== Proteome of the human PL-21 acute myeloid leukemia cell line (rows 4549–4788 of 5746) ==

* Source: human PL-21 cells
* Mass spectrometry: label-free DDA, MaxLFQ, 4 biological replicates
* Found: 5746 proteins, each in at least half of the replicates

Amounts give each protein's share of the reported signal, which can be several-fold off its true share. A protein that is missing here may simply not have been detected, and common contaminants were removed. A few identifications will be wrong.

4549. RBM38/RBM24 – RNA-binding protein 38 | 9 ppm
4550. TDRD3 – Tudor domain-containing protein 3 | 8.9 ppm
4551. CWF19L2 – CWF19-like protein 2 | 8.9 ppm
4552. YRDC – Threonylcarbamoyl-AMP synthase | 8.9 ppm
4553. LST1 – Leukocyte-specific transcript 1 protein | 8.9 ppm
4554. SERPINB6 – Serpin B6 | 8.9 ppm
4555. TRAPPC4 – Trafficking protein particle complex subunit 4 | 8.9 ppm
4556. DNAJA4 – DnaJ homolog subfamily A member 4 | 8.9 ppm, detected in 3 of 4
4557. KDELR2 – ER lumen protein-retaining receptor 2 | 8.9 ppm
4558. GTSE1 – G2 and S phase-expressed protein 1 | 8.9 ppm
4559. PHKG2 – Phosphorylase b kinase gamma catalytic chain, liver/testis isoform | 8.9 ppm
4560. COX11 – Cytochrome c oxidase assembly protein COX11, mitochondrial | 8.9 ppm
4561. DENND1C – DENN domain-containing protein 1C | 8.9 ppm
4562. KRTCAP2 – Dolichyl-diphosphooligosaccharide--protein glycosyltransferase subunit KCP2 | 8.8 ppm
4563. WDR47 – WD repeat-containing protein 47 | 8.8 ppm
4564. CCS – Copper chaperone for superoxide dismutase | 8.8 ppm
4565. CIB1 – Calcium and integrin-binding protein 1 | 8.8 ppm
4566. UBE2H – Ubiquitin-conjugating enzyme E2 H | 8.8 ppm, detected in 3 of 4
4567. PRKRIP1 – PRKR-interacting protein 1 | 8.8 ppm
4568. SMARCAL1 – SWI/SNF-related matrix-associated actin-dependent regulator of chromatin subfamily A-like protein 1 | 8.8 ppm
4569. CIT – Citron Rho-interacting kinase | 8.8 ppm
4570. CCNB2 – G2/mitotic-specific cyclin-B2 | 8.8 ppm
4571. TMEM38B – Trimeric intracellular cation channel type B | 8.8 ppm
4572. TAPT1 – Transmembrane anterior posterior transformation protein 1 homolog | 8.8 ppm
4573. MRPL55 – Large ribosomal subunit protein mL55 | 8.8 ppm, detected in 3 of 4
4574. THADA – tRNA (32-2'-O)-methyltransferase regulator THADA | 8.8 ppm
4575. CASP6 – Caspase-6 | 8.8 ppm
4576. CNOT6L – CCR4-NOT transcription complex subunit 6-like | 8.8 ppm
4577. DYNLT1 – Dynein light chain Tctex-type 1 | 8.8 ppm
4578. HAUS4 – HAUS augmin-like complex subunit 4 | 8.8 ppm
4579. HIGD1A – HIG1 domain family member 1A, mitochondrial | 8.8 ppm
4580. IRF2BPL – Probable E3 ubiquitin-protein ligase IRF2BPL | 8.8 ppm
4581. C1orf52 – UPF0690 protein C1orf52 | 8.7 ppm
4582. ABCC1 – Multidrug resistance-associated protein 1 | 8.7 ppm
4583. CEP97 – Centrosomal protein of 97 kDa | 8.7 ppm
4584. PITPNC1 – Cytoplasmic phosphatidylinositol transfer protein 1 | 8.7 ppm
4585. GALC – Galactocerebrosidase | 8.7 ppm, detected in 3 of 4
4586. RYBP – RING1 and YY1-binding protein | 8.7 ppm
4587. NSMCE1 – Non-structural maintenance of chromosomes element 1 homolog | 8.7 ppm
4588. F5GX68 | 8.7 ppm
4589. ATP11C – Phospholipid-transporting ATPase IG | 8.7 ppm
4590. RAB43 – Ras-related protein Rab-43 | 8.7 ppm
4591. FCER2 – Low affinity immunoglobulin epsilon Fc receptor | 8.7 ppm
4592. ORMDL1 – ORM1-like protein 1 | 8.7 ppm
4593. ICAM2 – Intercellular adhesion molecule 2 | 8.7 ppm, detected in 3 of 4
4594. TIPIN – TIMELESS-interacting protein | 8.6 ppm
4595. FASTKD1 – FAST kinase domain-containing protein 1, mitochondrial | 8.6 ppm
4596. ISCA2 – Iron-sulfur cluster assembly 2 homolog, mitochondrial | 8.6 ppm
4597. FXYD5 – FXYD domain-containing ion transport regulator 5 | 8.6 ppm
4598. HUS1 – Checkpoint protein HUS1 | 8.6 ppm
4599. ERI3 – ERI1 exoribonuclease 3 | 8.6 ppm
4600. MOCS3 – Adenylyltransferase and sulfurtransferase MOCS3 | 8.6 ppm
4601. MLST8 – Target of rapamycin complex subunit LST8 | 8.6 ppm
4602. MED28 – Mediator of RNA polymerase II transcription subunit 28 | 8.6 ppm
4603. MAF1 – Repressor of RNA polymerase III transcription MAF1 homolog | 8.6 ppm
4604. C12orf57 – Protein C10 | 8.6 ppm
4605. TAL1 – T-cell acute lymphocytic leukemia protein 1 | 8.6 ppm, detected in 2 of 4
4606. LSM5 – U6 snRNA-associated Sm-like protein LSm5 | 8.6 ppm
4607. RNF13 – E3 ubiquitin-protein ligase RNF13 | 8.6 ppm, detected in 3 of 4
4608. ITFG2 – KICSTOR complex protein ITFG2 | 8.6 ppm
4609. MICOS10 – MICOS complex subunit MIC10 | 8.5 ppm, detected in 3 of 4
4610. COX20 – Cytochrome c oxidase assembly protein COX20, mitochondrial | 8.5 ppm, detected in 3 of 4
4611. TARBP2 – RISC-loading complex subunit TARBP2 | 8.5 ppm
4612. CCPG1 – Cell cycle progression protein 1 | 8.5 ppm
4613. IL6R – Interleukin-6 receptor subunit alpha | 8.5 ppm
4614. FAS – Tumor necrosis factor receptor superfamily member 6 | 8.5 ppm
4615. ALG13 – UDP-N-acetylglucosamine transferase subunit ALG13 | 8.5 ppm
4616. SSBP3 – Single-stranded DNA-binding protein 3 | 8.5 ppm
4617. ASDURF – ASNSD1 upstream open reading frame protein | 8.5 ppm
4618. KNL1 – Outer kinetochore KNL1 complex subunit KNL1 | 8.5 ppm, detected in 3 of 4
4619. GSTZ1 – Maleylacetoacetate isomerase | 8.5 ppm
4620. MRTFA – Myocardin-related transcription factor A | 8.5 ppm
4621. ZNF280C – Zinc finger protein 280C | 8.5 ppm
4622. TYW3 – tRNA wybutosine-synthesizing protein 3 homolog | 8.5 ppm, detected in 2 of 4
4623. OSBPL3 – Oxysterol-binding protein-related protein 3 | 8.5 ppm
4624. ZFYVE19 – Abscission/NoCut checkpoint regulator | 8.5 ppm
4625. GTF2H1 – General transcription factor IIH subunit 1 | 8.5 ppm
4626. MED25 – Mediator of RNA polymerase II transcription subunit 25 | 8.5 ppm
4627. PIK3CB – Phosphatidylinositol 4,5-bisphosphate 3-kinase catalytic subunit beta isoform | 8.4 ppm
4628. UVRAG – UV radiation resistance-associated gene protein | 8.4 ppm, detected in 3 of 4
4629. NSMCE3 – Non-structural maintenance of chromosomes element 3 homolog | 8.4 ppm
4630. MAP3K4 – Mitogen-activated protein kinase kinase kinase 4 | 8.4 ppm
4631. DPH2 – 2-(3-amino-3-carboxypropyl)histidine synthase subunit 2 | 8.4 ppm, detected in 3 of 4
4632. STX10 – Syntaxin-10 | 8.4 ppm
4633. TUT1 – Speckle targeted PIP5K1A-regulated poly(A) polymerase | 8.4 ppm
4634. CWC25 – Pre-mRNA-splicing factor CWC25 homolog | 8.3 ppm
4635. TRIT1 – tRNA dimethylallyltransferase | 8.3 ppm
4636. GCSH – Glycine cleavage system H protein, mitochondrial | 8.3 ppm
4637. VILL – Villin-like protein | 8.3 ppm
4638. WDFY4 – WD repeat- and FYVE domain-containing protein 4 | 8.3 ppm
4639. BAIAP2 – BAR/IMD domain-containing adapter protein 2 | 8.3 ppm
4640. GXYLT1 – Glucoside xylosyltransferase 1 | 8.3 ppm
4641. AP5Z1 – AP-5 complex subunit zeta-1 | 8.3 ppm
4642. PTEN – Phosphatidylinositol 3,4,5-trisphosphate 3-phosphatase and dual-specificity protein phosphatase PTEN | 8.3 ppm
4643. PCNT – Pericentrin | 8.3 ppm
4644. MED18 – Mediator of RNA polymerase II transcription subunit 18 | 8.3 ppm
4645. DEFA4 – Defensin alpha 4 | 8.3 ppm
4646. STARD3NL – STARD3 N-terminal-like protein | 8.3 ppm, detected in 3 of 4
4647. DECR2 – Peroxisomal 2,4-dienoyl-CoA reductase [(3E)-enoyl-CoA-producing] | 8.3 ppm
4648. TRPM2 – Transient receptor potential cation channel subfamily M member 2 | 8.3 ppm
4649. DVL2 – Segment polarity protein dishevelled homolog DVL-2 | 8.2 ppm
4650. GAN – Gigaxonin | 8.2 ppm
4651. SPPL2A – Signal peptide peptidase-like 2A | 8.2 ppm
4652. ZNF346 – Zinc finger protein 346 | 8.2 ppm
4653. LRRC20 – Leucine-rich repeat-containing protein 20 | 8.2 ppm
4654. DTNA – Dystrobrevin alpha | 8.2 ppm
4655. NCK2 – Cytoplasmic protein NCK2 | 8.2 ppm
4656. TACC2 – Transforming acidic coiled-coil-containing protein 2 | 8.2 ppm, detected in 2 of 4
4657. OXSM – 3-oxoacyl-[acyl-carrier-protein] synthase, mitochondrial | 8.2 ppm, detected in 3 of 4
4658. DUS1L – tRNA-dihydrouridine(16/17) synthase [NAD(P)(+)]-like | 8.2 ppm
4659. CSNK1G2 – Casein kinase I isoform gamma-2 | 8.2 ppm
4660. MYL6B – Myosin light chain 6B | 8.2 ppm
4661. CLN6 – Ceroid-lipofuscinosis neuronal protein 6 | 8.2 ppm
4662. ODR4 – Protein odr-4 homolog | 8.2 ppm
4663. TADA3 – Transcriptional adapter 3 | 8.1 ppm
4664. RGS18 – Regulator of G-protein signaling 18 | 8.1 ppm
4665. VAMP4 – Vesicle-associated membrane protein 4 | 8.1 ppm
4666. MAP4K5 – Mitogen-activated protein kinase kinase kinase kinase 5 | 8.1 ppm, detected in 3 of 4
4667. VPS13D – Intermembrane lipid transfer protein VPS13D | 8.1 ppm
4668. VPS50 – Syndetin | 8.1 ppm
4669. UNC93B1 – Protein unc-93 homolog B1 | 8.1 ppm
4670. WDR89 – WD repeat-containing protein 89 | 8.1 ppm, detected in 3 of 4
4671. FARS2 – Phenylalanine--tRNA ligase, mitochondrial | 8.1 ppm
4672. TYROBP – TYRO protein tyrosine kinase-binding protein | 8.1 ppm
4673. VMA12 – Vacuolar ATPase assembly protein VMA12 | 8.1 ppm
4674. LGALS8 – Galectin-8 | 8.1 ppm
4675. PRMT7 – Protein arginine N-methyltransferase 7 | 8.1 ppm
4676. LAPTM5 – Lysosomal-associated transmembrane protein 5 | 8.1 ppm, detected in 3 of 4
4677. CASC3 – Protein CASC3 | 8.1 ppm
4678. CDIPT – CDP-diacylglycerol--inositol 3-phosphatidyltransferase | 8.1 ppm
4679. MFF – Mitochondrial fission factor | 8.1 ppm, detected in 3 of 4
4680. SOWAHD – Ankyrin repeat domain-containing protein SOWAHD | 8 ppm
4681. CEP41 – Centrosomal protein of 41 kDa | 8 ppm
4682. JAK1 – Tyrosine-protein kinase JAK1 | 8 ppm
4683. GPD1L – Glycerol-3-phosphate dehydrogenase 1-like protein | 8 ppm, detected in 3 of 4
4684. CEP128 – Centrosomal protein of 128 kDa | 8 ppm, detected in 3 of 4
4685. ZDHHC5 – Palmitoyltransferase ZDHHC5 | 8 ppm
4686. MAN2A1 – Alpha-mannosidase 2 | 8 ppm, detected in 2 of 4
4687. MED17 – Mediator of RNA polymerase II transcription subunit 17 | 8 ppm
4688. TAF12 – Transcription initiation factor TFIID subunit 12 | 8 ppm
4689. SNX8 – Sorting nexin-8 | 8 ppm
4690. YJU2 – Splicing factor YJU2 | 7.9 ppm
4691. COG8 – Conserved oligomeric Golgi complex subunit 8 | 7.9 ppm
4692. TNRC6B – Trinucleotide repeat-containing gene 6B protein | 7.9 ppm
4693. SLC38A2 – Sodium-coupled neutral amino acid symporter 2 | 7.9 ppm
4694. RMND1 – Required for meiotic nuclear division protein 1 homolog | 7.9 ppm
4695. KDM3A – Lysine-specific demethylase 3A | 7.9 ppm
4696. PDSS2 – All trans-polyprenyl-diphosphate synthase PDSS2 | 7.9 ppm
4697. CDCA3 – Cell division cycle-associated protein 3 | 7.9 ppm
4698. HSDL1 – Inactive hydroxysteroid dehydrogenase-like protein 1 | 7.9 ppm
4699. MRPS33 – Small ribosomal subunit protein mS33 | 7.9 ppm, detected in 3 of 4
4700. ZNFX1 – NFX1-type zinc finger-containing protein 1 | 7.9 ppm
4701. AKAP11 – A-kinase anchor protein 11 | 7.9 ppm
4702. ZNF687 – Zinc finger protein 687 | 7.9 ppm
4703. RNASEL – 2-5A-dependent ribonuclease | 7.8 ppm
4704. TMPPE – Transmembrane protein with metallophosphoesterase domain | 7.8 ppm
4705. NAGPA – N-acetylglucosamine-1-phosphodiester alpha-N-acetylglucosaminidase | 7.8 ppm
4706. NCOA7 – Nuclear receptor coactivator 7 | 7.8 ppm
4707. NPC1 – NPC intracellular cholesterol transporter 1 | 7.8 ppm
4708. KHNYN – Protein KHNYN | 7.8 ppm, detected in 2 of 4
4709. AGO1 – Protein argonaute-1 | 7.8 ppm
4710. PIK3R2 – Phosphatidylinositol 3-kinase regulatory subunit beta | 7.8 ppm, detected in 3 of 4
4711. BRAF – Serine/threonine-protein kinase B-raf | 7.8 ppm
4712. DGUOK – Deoxyguanosine kinase, mitochondrial | 7.8 ppm
4713. SYVN1 – E3 ubiquitin-protein ligase synoviolin | 7.8 ppm
4714. PFKFB4 – 6-phosphofructo-2-kinase/fructose-2,6-bisphosphatase 4 | 7.7 ppm
4715. XIAP – E3 ubiquitin-protein ligase XIAP | 7.7 ppm
4716. IGFBP7 – Insulin-like growth factor-binding protein 7 | 7.7 ppm
4717. IFI30 – Gamma-interferon-inducible lysosomal thiol reductase | 7.7 ppm
4718. SENP1 – Sentrin-specific protease 1 | 7.7 ppm
4719. TRAF6 – TNF receptor-associated factor 6 | 7.7 ppm
4720. MGRN1 – E3 ubiquitin-protein ligase MGRN1 | 7.7 ppm
4721. SDHAF3 – Succinate dehydrogenase assembly factor 3, mitochondrial | 7.7 ppm
4722. ULK3 – Serine/threonine-protein kinase ULK3 | 7.7 ppm, detected in 3 of 4
4723. COMMD7 – COMM domain-containing protein 7 | 7.6 ppm
4724. ZFPL1 – Zinc finger protein-like 1 | 7.6 ppm
4725. RAD1 – Cell cycle checkpoint protein RAD1 | 7.6 ppm
4726. BCL7B – B-cell CLL/lymphoma 7 protein family member B | 7.6 ppm
4727. SMARCD1 – SWI/SNF-related matrix-associated actin-dependent regulator of chromatin subfamily D member 1 | 7.6 ppm, detected in 3 of 4
4728. SLC25A32 – Solute carrier family 25 member 32 | 7.6 ppm
4729. GPSM3 – G-protein-signaling modulator 3 | 7.6 ppm
4730. TSSC4 – U5 small nuclear ribonucleoprotein TSSC4 | 7.6 ppm
4731. SMDT1 – Essential MCU regulator, mitochondrial | 7.6 ppm
4732. COMMD3 – COMM domain-containing protein 3 | 7.6 ppm, detected in 3 of 4
4733. YOD1 – Ubiquitin thioesterase OTU1 | 7.6 ppm
4734. HERC1 – Probable E3 ubiquitin-protein ligase HERC1 | 7.6 ppm
4735. PIP4K2B – Phosphatidylinositol 5-phosphate 4-kinase type-2 beta | 7.6 ppm
4736. USP1 – Ubiquitin carboxyl-terminal hydrolase 1 | 7.6 ppm
4737. RNF169 – E3 ubiquitin-protein ligase RNF169 | 7.5 ppm
4738. WASHC3 – WASH complex subunit 3 | 7.5 ppm
4739. CLN3 – Battenin | 7.5 ppm
4740. GNA15 – Guanine nucleotide-binding protein subunit alpha-15 | 7.5 ppm, detected in 3 of 4
4741. PDCD2 – Programmed cell death protein 2 | 7.5 ppm
4742. RIPK2 – Receptor-interacting serine/threonine-protein kinase 2 | 7.5 ppm
4743. PIP4P2 – Type 2 phosphatidylinositol 4,5-bisphosphate 4-phosphatase | 7.5 ppm
4744. MED27 – Mediator of RNA polymerase II transcription subunit 27 | 7.5 ppm
4745. TMEM160 – Transmembrane protein 160 | 7.5 ppm
4746. CARD9 – Caspase recruitment domain-containing protein 9 | 7.5 ppm
4747. ZBTB8OS – Protein archease | 7.5 ppm
4748. RNF5 – E3 ubiquitin-protein ligase RNF5 | 7.5 ppm
4749. UBE2B – Ubiquitin-conjugating enzyme E2 B | 7.5 ppm
4750. IRAK3 – Interleukin-1 receptor-associated kinase 3 | 7.5 ppm
4751. GSTCD – Glutathione S-transferase C-terminal domain-containing protein | 7.5 ppm
4752. PPP1R12C – Protein phosphatase 1 regulatory subunit 12C | 7.5 ppm
4753. CDS2 – Phosphatidate cytidylyltransferase 2 | 7.4 ppm
4754. SEPTIN3 – Neuronal-specific septin-3 | 7.4 ppm, detected in 3 of 4
4755. ATG5 – Autophagy protein 5 | 7.4 ppm
4756. MTFR1L – Mitochondrial fission regulator 1-like | 7.4 ppm
4757. ATXN3 – Ataxin-3 | 7.4 ppm
4758. N4BP1 – NEDD4-binding protein 1 | 7.4 ppm
4759. KLF16 – Krueppel-like factor 16 | 7.4 ppm
4760. XYLB – Xylulose kinase | 7.4 ppm
4761. WDR7 – WD repeat-containing protein 7 | 7.4 ppm
4762. ZNF460 – Zinc finger protein 460 | 7.4 ppm
4763. GTF2H3 – General transcription factor IIH subunit 3 | 7.4 ppm
4764. DHRS4 – Dehydrogenase/reductase SDR family member 4 | 7.4 ppm
4765. VPS37B – Vacuolar protein sorting-associated protein 37B | 7.4 ppm
4766. PARG – Poly(ADP-ribose) glycohydrolase | 7.4 ppm
4767. DDB2 – DNA damage-binding protein 2 | 7.4 ppm
4768. MSRA – Mitochondrial peptide methionine sulfoxide reductase | 7.4 ppm
4769. UBN1 – Ubinuclein-1 | 7.4 ppm, detected in 3 of 4
4770. RNF31 – E3 ubiquitin-protein ligase RNF31 | 7.4 ppm
4771. CHCHD1 – Small ribosomal subunit protein mS37 | 7.4 ppm
4772. MALSU1 – Mitochondrial assembly of ribosomal large subunit protein 1 | 7.4 ppm
4773. KLHDC4 – Kelch domain-containing protein 4 | 7.4 ppm
4774. ZHX2 – Zinc fingers and homeoboxes protein 2 | 7.3 ppm
4775. YIPF5 – Protein YIPF5 | 7.3 ppm
4776. HSCB – Iron-sulfur cluster co-chaperone protein HscB | 7.3 ppm
4777. COX6A1 – Cytochrome c oxidase subunit 6A1, mitochondrial | 7.3 ppm, detected in 3 of 4
4778. ERGIC1 – Endoplasmic reticulum-Golgi intermediate compartment protein 1 | 7.3 ppm
4779. FAM118B – Protein FAM118B | 7.3 ppm
4780. RECQL4 – ATP-dependent DNA helicase Q4 | 7.3 ppm
4781. ZHX1 – Zinc fingers and homeoboxes protein 1 | 7.3 ppm
4782. CCDC59 – Thyroid transcription factor 1-associated protein 26 | 7.3 ppm, detected in 3 of 4
4783. INPP1 – Inositol polyphosphate 1-phosphatase | 7.3 ppm
4784. VRK2 – Serine/threonine-protein kinase VRK2 | 7.3 ppm
4785. ACOT11 – Acyl-coenzyme A thioesterase 11 | 7.3 ppm
4786. PTGR3 – Prostaglandin reductase 3 | 7.3 ppm
4787. ATF6B – Cyclic AMP-dependent transcription factor ATF-6 beta | 7.3 ppm
4788. KALRN – Kalirin | 7.3 ppm, detected in 3 of 4